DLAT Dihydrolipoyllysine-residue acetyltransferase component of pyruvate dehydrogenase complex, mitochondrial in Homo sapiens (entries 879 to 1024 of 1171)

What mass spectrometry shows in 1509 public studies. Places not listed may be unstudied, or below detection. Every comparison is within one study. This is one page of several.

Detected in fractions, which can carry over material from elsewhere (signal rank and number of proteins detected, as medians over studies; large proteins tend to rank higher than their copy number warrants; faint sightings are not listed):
* glioblastoma cells, mitochondria-associated membranes — rank 560 of 7500 (1 study)
* kidney tubulointerstitium, cellular fraction — rank 290 of 2000 (1 study)
* glomerulus, cellular fraction — rank 320 of 2300 (1 study)
* U2OS cells, mitochondria-enriched membranes — rank 410 of 3900 (1 study)
* cerebral cortex, synaptoneurosomes — rank 490 of 5400 (1 study)
* skin, amyloid fibril extract — rank 290 of 1900 (1 study)
* K562 cells, NP-40-soluble fraction — rank 490 of 5400 (1 study)
* SUP-B15 cells, cell surface — rank 330 of 2300 (1 study)
* retinal pigment epithelium, mitochondria-enriched fraction — rank 450 of 4100 (1 study)
* glomerulus, extracellular matrix-enriched fraction — rank 230 of 1100 (1 study)
* MM.1S cells, cell surface — rank 380 of 2900 (1 study)
* spinal cord, synaptoneurosomes — rank 530 of 5500 (1 study)
* white matter, extracellular vesicles — rank 430 of 3500 (1 study)
* K562 cells, extracellular vesicles — rank 250 of 1200 (1 study)
* LAPC-4 cells, extracellular vesicles — rank 560 of 5600 (1 study)
* SK-BR-3 cells, membranes — rank 370 of 2500 (1 study)
* NCCIT cells, membranes — rank 440 of 3400 (1 study)
* kidney organoids, cellular fraction — rank 490 of 4100 (1 study)
* fibroblasts, mitochondria-enriched membranes — rank 430 of 3100 (1 study)
* cerebral cortex, microvessels — rank 610 of 6100 (1 study)
* HEK293 cells, nucleoplasm — rank 480 of 3700 (2 studies, 460 to 500)
* substantia nigra, neuromelanin granules — rank 340 of 1800 (1 study)
* trophectoderm stem cells, nanovesicles — rank 370 of 2100 (1 study)
* KOPN-8 cells, cell surface — rank 380 of 2100 (1 study)
* REH cells, cell surface — rank 400 of 2300 (1 study)
* fibroblasts, organelles — rank 680 of 6700 (1 study)
* BEL-1 cells, cell surface — rank 400 of 2300 (1 study)
* engineered vascular tissue, soluble extract — rank 760 of 8100 (1 study)
* BLaER1 cells, chromatin — rank 590 of 4800 (1 study)
* K562 cells, mitochondria insoluble fraction — rank 440 of 2700 (1 study)
* BV-173 cells, cell surface — rank 430 of 2500 (1 study)
* EBV B lymphoblastoid cells, cell surface — rank 460 of 2700 (1 study)
* KG-1a cells, SMA-resistant membranes — rank 450 of 2700 (1 study)
* MCF7 cells, membrane and organelle fraction — rank 380 of 1800 (1 study)
* HEK293 cells, soluble fraction — rank 580 of 4300 (1 study)
* HCT116 cells, membranes — rank 500 of 3100 (2 studies, 400 to 590)
* NCI-H358 tumoroids, extracellular matrix extract — rank 460 of 2500 (1 study)
* MIA PaCa-2 cells, membranes — rank 440 of 2300 (1 study)
* iPSC-derived cortical neurons, insoluble fraction — rank 520 of 3200 (1 study)
* fibroblasts, organelles (Homo sapiens with Murine respirovirus) — rank 760 of 6700 (1 study)
* SEM cells, cell surface — rank 460 of 2400 (1 study)
* Jurkat cells, nucleus — rank 410 of 1900 (1 study)
* HEK293 cells, exported nanoparticle-condensate complexes — rank 480 of 2500 (1 study)
* liver, microsomes — rank 600 of 3800 (1 study)
* IMR-90 cells, insoluble fraction — rank 830 of 7300 (1 study)
* BJ fibroblasts, protein aggregates — rank 380 of 1500 (1 study)
* HCT116 cells, nucleus — rank 640 of 4100 (2 studies, 450 to 830)
* engineered vascular tissue, ECM-enriched extract (guanidine) — rank 890 of 7800 (1 study)
* HAP1 cells, nucleus — rank 500 of 2400 (1 study)
* TOM-1 cells, cell surface — rank 490 of 2300 (1 study)
* SK-N-BE(2)-C cells, plasma membrane — rank 740 of 4900 (1 study)
* cerebral cortex, sarkosyl-insoluble fraction — rank 460 of 1800 (1 study)
* SH-SY5Y cells, extracellular neuromelanin-like granules — rank 460 of 1900 (1 study)
* HCT116 cells, cytoplasm — rank 590 of 3000 (2 studies, 520 to 650)
* foreskin fibroblasts, cytoplasm — rank 850 of 5900 (1 study)
* NCI-H358 cells in decellularized lung scaffold, extracellular matrix extract (Homo sapiens with Rattus norvegicus) — rank 600 of 3000 (1 study)
* HD-MB03 cells, nucleus — rank 520 of 2200 (1 study)
* HEK293 cells, polysome fractions 11-20 — rank 540 of 2300 (1 study)
* retina, RIPA buffer extract — rank 760 of 4600 (1 study)
* HEK293T cells, FUS droplets — rank 550 of 2400 (1 study)
* kidney organoids, extracellular matrix — rank 670 of 3500 (1 study)
* KBM-7 cells, chromatin — rank 650 of 3200 (1 study)
* U2OS cells, nucleus — rank 630 of 3100 (1 study)
* fetal cortex cerebroids, soluble ECM fraction — rank 640 of 2800 (1 study)
* K562 cells, lysosomes — rank 740 of 3700 (1 study)
* fibroblasts, nucleus — rank 990 of 6600 (1 study)
* MDS-L cells, nucleus — rank 600 of 2400 (1 study)
* appendix, lysosome-enriched fraction — rank 580 of 2100 (1 study)
* IMR-90 cells, soluble fraction — rank 1100 of 7100 (1 study)
* virions (Zaire ebolavirus with Homo sapiens) — rank 760 of 3300 (1 study)
* fibroblasts, nucleus (Homo sapiens with Murine respirovirus) — rank 1100 of 6600 (1 study)
* umbilical vein endothelial cells, mitochondria — rank 720 of 2900 (1 study)
* liver, low-speed pellet — rank 820 of 3600 (1 study)
* rhabdomyosarcoma cells, membranes — rank 920 of 4500 (1 study)
* naive pluripotent stem cells, chromatin — rank 1000 of 5600 (1 study)
* U2OS cells, microtubule-enriched residue — rank 730 of 2800 (1 study)
* MDA-MB-231 cells, nucleus — rank 940 of 4600 (1 study)
* pancreatic cancer cell lines, cell surface — rank 870 of 3600 (1 study)
* HEK293T cells, lysosomes — rank 760 of 2700 (1 study)
* SU-DHL-5 cells, chromatin — rank 880 of 3400 (1 study)
* hippocampus, lysis buffer extract — rank 1000 of 4300 (1 study)
* Kelly cells, plasma membrane — rank 900 of 3400 (1 study)
* K562 cells, lysosomal insoluble fraction — rank 940 of 3600 (1 study)
* Huh7 cells, cytoplasm — rank 1200 of 5700 (1 study)
* BEAS-2B cells, cytoplasm — rank 1000 of 3800 (1 study)
* metastatic melanoma tissue, extracellular vesicles — rank 1300 of 6000 (1 study)
* retina, lysis buffer extract — rank 1200 of 4400 (1 study)
* 16HBE14o- cells, microvesicles — rank 1100 of 3800 (1 study)
* RPE1 cells, chromatin — rank 1300 of 4600 (1 study)
* HEK293T cells, microsomes — rank 1700 of 6400 (1 study)

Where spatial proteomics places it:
* mitochondrion — U2OS cells, Flp-In 293 cells, MRC-5 cells, fibroblasts, HFFF2 cells, liver, HEK293 cells, SGBS adipocytes, THP-1 cells, iNeurons, iPSC-CMs, CFBE41o- cells, A549 cells

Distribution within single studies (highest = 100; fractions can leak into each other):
* SK-BR-3 cells 100, HCC1187 cells 60, HCC1569 cells 58, HCC70 cells 56, down to MCF7 cells 36
* T47D cells 100, SUM149PT cells 86, MDA-MB-157 cells 68, BT-20 cells 67, down to MCF7 cells 48
* HCC2157 cells 100, MDA-MB-231 cells 75, SUM185PE cells 67, MDA-MB-468 cells 66, down to BT-549 cells 45
* HT-29 cells 100, induced pluripotent stem cells 90, RKO cells 54
* ME-1 cells 100, HL-60 cells 64, KG-1a cells 45, PLB-985 cells 39, down to OCI-AML3 cells 16
* SK-MEL-3 cells 100, SK-MEL-1 cells 84, RPMI-7951 cells 55, SH-4 cells 54, down to G-361 cells 36
* SU.86.86 cells 100, TT cells 59, KYSE-270 cells 51, COR-L24 cells 42
* embryonic stem cells 100, foreskin fibroblasts 96, 2102Ep cells 39
* Caco-2 cells membranes 100, SK-BR-3 cells membranes 49, PNT2 cells membranes 5
* fractions of trophectoderm stem cells: nanovesicles 100, whole 23, extracellular vesicles 5
* Jurkat cells 100, HEK293T cells 89, CAL-33 cells 79, SK-N-AS cells 41
* adipocytes 100, white adipose tissue 76, stromal vascular fraction 46
* U2OS cells 100, HEK293T cells 99, HCT116 cells 89, RPE1 cells 54
* Huh7 cells 100, PLC/PRF/5 cells 74, HuH-6 cells 69, Hep3B cells 50, down to PH5CH hepatocytes 15
* K562 cells 100, NCI-H2030 cells 57, BLM cells 57, NCI-H1975 cells 46, down to A431 cells 22
* PANC-1 cells 100, SW1990 cells 83, HPAC cells 57, AsPC-1 cells 56, down to Panc 10.05 cells 40
* Huh7 cells 100, PLC/PRF/5 cells 73, Huh-6 cells 69, Hep3B cells 50, down to PH5CH cells 14
* PANC-1 cells 100, PANC-1 and stellate cell co-culture 87, pancreatic stellate cells 17
* A2780 cells 100, KURAMOCHI cells 94, IGROV1 cells 92, OVSAHO cells 81, down to NIH:OVCAR-3 cells 40
* MCF10A cells 100, MDA-MB-231 cells 51, BT-549 cells 28
* fractions of HEK293T cells: whole 100, microsomes 51, REEP5-positive ER membrane vesicles 32
* fractions of HEK293T cells: whole 100, microsomes 43, SEC61b-positive ER membrane vesicles 42
* fractions of MDA-MB-231 cells: motile vesicles 100, blebbisomes 51, large extracellular vesicles 20, small extracellular vesicles 3

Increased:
* thalidomide-degrader-resistant vs parental, in human A1847 ovarian cancer cells: 1.6x (n=4)
* ARDS vs healthy control, in sorted CD14++CD16- classical blood monocytes of adults: 2.8x (n=4)
* adipogenic differentiation (14 days) vs undifferentiated, in human bone marrow-derived mesenchymal stromal cells expanded in culture: 3x (n=5)
* cortical organoids (IDMA medium) vs undifferentiated iPSCs, in 10-week cortical organoids differentiated from human induced pluripotent stem cells vs human induced pluripotent stem cells (UCLiOO017-A-1 line): 3.4x (n=3)
* cortical organoids (BrainPhys medium) vs undifferentiated iPSCs, in 10-week cortical organoids differentiated from human induced pluripotent stem cells vs human induced pluripotent stem cells (UCLiOO017-A-1 line): 4.5x (n=3)
* conversion into adipocyte-like cells vs non-converted fibroblasts, in normal human dermal fibroblasts cultured in vitro: 1.9x (n=6)
* rosiglitazone vs solvent control, in adipocytes differentiated in culture from stromal vascular fraction cells of human subcutaneous adipose tissue: 13x (n=7)
* HCMV infection (72 h) vs mock, in wild-type cells, in human HFF-1 foreskin fibroblasts: 1.6x (n=4)
* narciclasine (24 h) vs DMSO, in human HMC3 microglial cells: 1.7x (n=3)
* Torin2 (24 h) vs DMSO, in human HMC3 microglial cells: 1.6x (n=3)
* MERS-CoV infection (24 h) vs mock, in human Huh7 hepatoma cells: 1.4x (n=3)
* induced hepatocytes vs iPSCs, both control, in induced hepatocytes differentiated from human iPSCs in culture vs human induced pluripotent stem cells: 2.5x (n=5)
* day 1 vs day 0 of neuronal differentiation, in H9 human embryonic stem cells differentiating into induced neurons by NGN2 induction: 1.5x (n=2)
* day 2 vs day 0 of neuronal differentiation, in H9 human embryonic stem cells differentiating into induced neurons by NGN2 induction: 1.7x (n=2)
* ATG12 knockout vs wild type, in day-12 induced neurons derived from human H9 embryonic stem cells: 1.6x (n=3)
* 9 days of differentiation vs undifferentiated iPSCs, in human iPSC-derived NGN2-induced glial-free excitatory neurons (igNeurons) differentiated from iPSCs: 1.6x (n=3)
* day 40 neurons vs undifferentiated iPSCs, in human iPSC-derived NGN2-induced glial-free excitatory neurons (igNeurons) differentiated from iPSCs: 2.7x (n=3)
* day 7 of neuronal induction vs undifferentiated iPSCs, in human iPSC-derived cells carrying doxycycline-inducible NGN2, cultured feeder-free: 1.7x (n=3)
* day 14 of neuronal induction vs undifferentiated iPSCs, in human iPSC-derived cells carrying doxycycline-inducible NGN2, cultured feeder-free: 1.8x (n=3)
* aneurysm tissue without thrombus vs control aorta, in infrarenal abdominal aorta tissue from human adults: 2.1x (n=5)
* day 60 vs day 5 of maturation, wild type, in human iPSC-derived cardiomyocytes: 5.2x (n=3)
* day 60 vs day 5 of maturation, cTnC D65A mutant, in human iPSC-derived cardiomyocytes: 3.8x (n=3)
* day 5 vs day 0 of doxycycline-induced NGN3 differentiation, in human NGN3-inducible iPSC-derived neurons (NGN3m line) differentiated in culture: 1.9x (n=3)
* day 5 vs day 3 of doxycycline-induced NGN3 differentiation, in human NGN3-inducible iPSC-derived neurons (NGN3m line) differentiated in culture: 1.7x (n=3)
* day 7 of differentiation vs day 0 iPSCs, in human Ff-I01 iPSCs differentiated into hepatocyte-like cells in 2D culture: 1.7x (n=3)
* day 9 of differentiation vs day 0 iPSCs, in human Ff-I01 iPSCs differentiated into hepatocyte-like cells in 2D culture: 1.7x (n=3)
* day 11 of differentiation vs day 0 iPSCs, in human Ff-I01 iPSCs differentiated into hepatocyte-like cells in 2D culture: 2.2x (n=3)
* day 13 of differentiation vs day 0 iPSCs, in human Ff-I01 iPSCs differentiated into hepatocyte-like cells in 2D culture: 3.7x (n=3); this study has 2 more such comparisons
* imatinib-resistant ImR vs parental K562, both drug-free, in human K562 chronic myeloid leukemia cells and their imatinib-resistant derivative ImR: 1.5x (n=4)
* chromophobe renal cell carcinoma tumour vs adjacent healthy kidney tissue, in adjacent non-tumour kidney tissue from patients with chromophobe renal cell carcinoma: 2.1x (n=10)
* hypoxia (1% O2, 48 h) vs normoxia at day 20, in iPSC-derived kidney organoids at day 20 of differentiation: 1.7x (n=4)
* differentiation day 3 (72 h) vs proliferating myoblasts (day -1), in immortalized human KM155C25 skeletal muscle satellite cells: 1.3x (n=3)